**Abhydrolase domain containing 10, depalmitoylase (ABHD10), Sus scrofa**

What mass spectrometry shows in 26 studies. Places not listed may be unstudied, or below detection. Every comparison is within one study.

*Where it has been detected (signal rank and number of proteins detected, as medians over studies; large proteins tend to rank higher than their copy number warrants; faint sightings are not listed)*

sperm  #360 of 1700 (1 study)
oocytes  #410 of 1700 (1 study)
sperm  #540 of 1800 (1 study)
cerebral cortex  #940 of 4600 (1 study)
caudate nucleus  #1100 of 5100 (1 study)
heart left ventricle  #1000 of 3500 (1 study)
peripheral blood mononuclear cells  #1100 of 2800 (1 study)
pituitary gland  #1800 of 6400 (1 study)
anterior pituitary cells  #1900 of 6400 (1 study)
heart  #900 of 1400 (1 study)
longissimus dorsi muscle  #1800 of 5100 (1 study)
fermented sausage (Sus scrofa with Lactococcus lactis)  #1300 of 1900 (1 study)
pancreatic ductal organoids  #2700 of 8300 (1 study)
liver  #2300 of 5600 (1 study)
heart  #1500 of 2400 (1 study)
pancreas  #2400 of 6500 (2 studies, 2300 to 2600)
kidney  #1800 of 3300 (1 study)
ileum  #1800 of 3300 (1 study)
lung lower lobe  #1800 of 3200 (1 study)
airway leukocytes  #1600 of 2400 (1 study)
skeletal muscle  #1800 of 3000 (1 study)
jejunum  #1900 of 3500 (1 study)
stomach pylorus  #1800 of 3000 (1 study)
lung  #2400 of 4600 (1 study)
lung upper lobe  #1900 of 2900 (1 study)
granulosa cells  #2200 of 3700 (2 studies)
lung  #3000 of 6100 (1 study)
cecum  #2400 of 3500 (1 study)
endometrium  #3600 of 5100 (1 study)